## CHLRE_01g032650v5 Transaldolase, Chlamydomonas reinhardtii

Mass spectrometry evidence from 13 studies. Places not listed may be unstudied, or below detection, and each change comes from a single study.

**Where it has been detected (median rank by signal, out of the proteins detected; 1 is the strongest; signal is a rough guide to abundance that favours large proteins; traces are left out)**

• cultured cells — no. 310 of 2700 (10 studies, middle half 120 to 700)

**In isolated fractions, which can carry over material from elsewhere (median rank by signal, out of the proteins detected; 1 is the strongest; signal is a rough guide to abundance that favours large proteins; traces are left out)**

• cultured cells, thylakoids — no. 90 of 2200 (1 study)
• cultured cells, membranes — no. 110 of 1800 (1 study)

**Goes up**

• Chlamydomonas reinhardtii cells; stt7 knockout vs wild type: 1.6-fold (n=4)
• Chlamydomonas reinhardtii CC-4349 cells grown photoautotrophically; very low CO2 (24 h) vs high CO2, in wild type: 3.3-fold (n=6)

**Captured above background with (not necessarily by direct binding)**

• anti-HA pull-downs of plastid ribosomes (uL5c-HA) from Chlamydomonas reinhardtii CC-1690 cells vs anti-HA pull-downs from Chlamydomonas reinhardtii CC-1690 cells without HA-tagged protein; uL5c-HA pull-down vs untagged control, both at 25 °C: 24-fold (n=3)
• anti-HA pull-downs of plastid ribosomes (uL5c-HA) from Chlamydomonas reinhardtii CC-1690 cells vs anti-HA pull-downs from Chlamydomonas reinhardtii CC-1690 cells without HA-tagged protein; uL5c-HA pull-down vs untagged control, both after 15 min at 40 °C: 9.7-fold (n=3)
• anti-HA pull-downs of plastid ribosomes (uL5c-HA) from Chlamydomonas reinhardtii CC-1690 cells vs anti-HA pull-downs from Chlamydomonas reinhardtii CC-1690 cells without HA-tagged protein; uL5c-HA pull-down vs untagged control, both after 180 min at 40 °C: 69-fold (n=3)